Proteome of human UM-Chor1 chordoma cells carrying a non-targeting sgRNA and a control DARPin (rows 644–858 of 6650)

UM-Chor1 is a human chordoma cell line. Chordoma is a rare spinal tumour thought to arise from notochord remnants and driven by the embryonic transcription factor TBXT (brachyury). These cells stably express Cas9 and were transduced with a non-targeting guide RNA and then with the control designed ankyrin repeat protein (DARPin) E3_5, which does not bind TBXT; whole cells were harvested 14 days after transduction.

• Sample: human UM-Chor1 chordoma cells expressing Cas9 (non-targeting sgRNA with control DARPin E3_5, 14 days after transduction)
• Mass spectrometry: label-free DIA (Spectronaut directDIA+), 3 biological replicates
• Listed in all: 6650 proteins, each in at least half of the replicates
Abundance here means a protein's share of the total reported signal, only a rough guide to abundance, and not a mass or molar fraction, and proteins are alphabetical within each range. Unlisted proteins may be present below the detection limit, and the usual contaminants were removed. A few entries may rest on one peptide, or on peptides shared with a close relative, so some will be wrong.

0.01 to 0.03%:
• ABCE1 [P61221]
• ACO1 [P21399]
• ACP2 [P11117]
• AIFM1 [O95831]
• AIMP1 [Q12904]
• AIMP2 [Q13155]
• AK2 [P54819]
• ALYREF [Q86V81]
• ANP32B [Q92688]
• ANXA7 [P20073]
• AP2A1 [O95782]
• AP2B1 [P63010]
• AP2S1 [P53680]
• APRT [P07741]
• ARF6 [P62330]
• ARHGAP1 [Q07960]
• ARHGEF2 [Q92974]
• ARL1 [P40616]
• ARL8B [Q9NVJ2]
• ARPC1B [O15143]
• ARPC3 [O15145]
• ARX [Q96QS3]
• ATP1A1 [P05023]
• ATP5ME [P56385]
• ATP6V1A [P38606]
• ATP6V1G1 [O75348]
• BLMH [Q13867]
• BRIX1 [Q8TDN6]
• BTK [Q06187]
• BUB3 [O43684]
• C1QBP [Q07021]
• CACYBP [Q9HB71]
• CAPZA1 [P52907]
• CAVIN2 [O95810]
• CD151 [P48509]
• CD63 [P08962]
• CD70 [P32970]
• CERS2 [Q96G23]
• CFL2 [Q9Y281]
• CHCHD3 [Q9NX63]
• CHID1 [Q9BWS9]
• CHLSN [Q9BRJ6]
• CHORDC1 [Q9UHD1]
• CKAP4 [Q07065]
• CMBL [Q96DG6]
• CMPK1 [P30085]
• CNN2 [Q99439]
• COLGALT1 [Q8NBJ5]
• COTL1 [Q14019]
• CTNNA1 [P35221]
• CTNND1 [O60716]
• DDX21 [Q9NR30]
• DDX27 [Q96GQ7]
• DERL1 [Q9BUN8]
• DNAJB11 [Q9UBS4]
• DNM2 [P50570]
• DUSP3 [P51452]
• EDF1 [O60869]
• EEF1A2 [Q05639]
• EEF1E1 [O43324]
• EFHD2 [Q96C19]
• EIF2AK2 [P19525]
• EIF3A [Q14152]
• EIF3H [O15372]
• EIF3J [O75822]
• EIF3L [Q9Y262]
• EIF4A3 [P38919]
• EIF4G1 [Q04637]
• EIF5B [O60841]
• EMC1 [Q8N766]
• EPB41L3 [Q9Y2J2]
• EPDR1 [Q9UM22]
• ERO1A [Q96HE7]
• ETF1 [P62495]
• FARSA [Q9Y285]
• FASN [P49327]
• FBL [P22087]
• G3BP1 [Q13283]
• GCN1 [Q92616]
• GGCT [O75223]
• GMPPB [Q9Y5P6]
• GNA11 [P29992]
• GNG12 [Q9UBI6]
• GPX1 [P07203]
• H1-10 [Q92522]
• HADH [Q16836]
• HADHA [P40939]
• HDLBP [Q00341]
• HMGB3 [O15347]
• HMOX1 [P09601]
• HNRNPC [P07910]
• HNRNPDL [O14979]
• HNRNPL [P14866]
• HYOU1 [Q9Y4L1]
• IMPA1 [P29218]
• IQGAP3 [Q86VI3]
• KHDRBS1 [Q07666]
• KIFBP [Q96EK5]
• KYNU [Q16719]
• LARP1 [Q6PKG0]
• LMAN1 [P49257]
• LONP1 [P36776]
• LRPPRC [P42704]
• MAGED2 [Q9UNF1]
• MAN2A1 [Q16706]
• MAT2B [Q9NZL9]
• MATR3 [P43243]
• MBOAT7 [Q96N66]
• MCM6 [Q14566]
• MCM7 [P33993]
• MCTS1 [Q9ULC4]
• MLEC [Q14165]
• MOGS [Q13724]
• MYBBP1A [Q9BQG0]
• MYO18A [Q92614]
• NAP1L1 [P55209]
• NAXE [Q8NCW5]
• NCLN [Q969V3]
• NMT1 [P30419]
• NUDT21 [O43809]
• NUDT5 [Q9UKK9]
• NUP153 [P49790]
• OTUB1 [Q96FW1]
• P4HA2 [O15460]
• PCYOX1 [Q9UHG3]
• PDAP1 [Q13442]
• PDCD6 [O75340]
• PDCD6IP [Q8WUM4]
• PDHB [P11177]
• PFKL [P17858]
• PFKM [P08237]
• PGLS [O95336]
• PGM1 [P36871]
• PGM3 [O95394]
• PIN1 [Q13526]
• PLEC [Q15149]
• PLEKHH2 [Q8IVE3]
• PLOD2 [O00469]
• PLS3 [P13797]
• PPIF [P30405]
• PPME1 [Q9Y570]
• PPP1CB [P62140]
• PRDX3 [P30048]
• PRKAG1 [P54619]
• PRKDC [P78527]
• PRPF19 [Q9UMS4]
• PSMA2 [P25787]
• PSMB5 [P28074]
• PSMD12 [O00232]
• PSMD3 [O43242]
• PSME1 [Q06323]
• PSME2 [Q9UL46]
• PSMG1 [O95456]
• PTDSS2 [Q9BVG9]
• PUF60 [Q9UHX1]
• QDPR [P09417]
• RAB11B [Q15907]
• RAB2A [P61019]
• RALA [P11233]
• RANBP1 [P43487]
• RBM8A [Q9Y5S9]
• RCC1 [P18754]
• RPL32 [P62910]
• RPSA [P08865]
• S100A11 [P31949]
• SACM1L [Q9NTJ5]
• SAMD9 [Q5K651]
• SAMHD1 [Q9Y3Z3]
• SAMM50 [Q9Y512]
• SARNP [P82979]
• SCARB2 [Q14108]
• SCRN1 [Q12765]
• SEC11A [P67812]
• SEC31A [O94979]
• SEC61B [P60468]
• SFXN3 [Q9BWM7]
• SLC25A11 [Q02978]
• SOD1 [P00441]
• SOD2 [P04179]
• SPATS2L [Q9NUQ6]
• SRP14 [P37108]
• SSB [P05455]
• SSRP1 [Q08945]
• STAU1 [O95793]
• STIM1 [Q13586]
• STOM [P27105]
• SUMF2 [Q8NBJ7]
• SUPT16H [Q9Y5B9]
• SURF4 [O15260]
• TAPBP [O15533]
• TBL2 [Q9Y4P3]
• THEM6 [Q8WUY1]
• TM9SF2 [Q99805]
• TM9SF4 [Q92544]
• TMCO1 [Q9UM00]
• TMEM65 [Q6PI78]
• TMEM97 [Q5BJF2]
• TOMM40 [O96008]
• TRIM21 [P19474]
• TRIM25 [Q14258]
• TRIP13 [Q15645]
• TSN [Q15631]
• TTC28 [Q96AY4]
• TUBB3 [Q13509]
• TWF1 [Q12792]
• TXNRD1 [Q16881]
• UBE2N [P61088]
• UBXN1 [Q04323]
• UPF1 [Q92900]
• VAMP7 [P51809]
• VKORC1L1 [Q8N0U8]
• VPS26A [O75436]
• VPS35 [Q96QK1]
• ZNF800 [Q2TB10]
• ZYX [Q15942]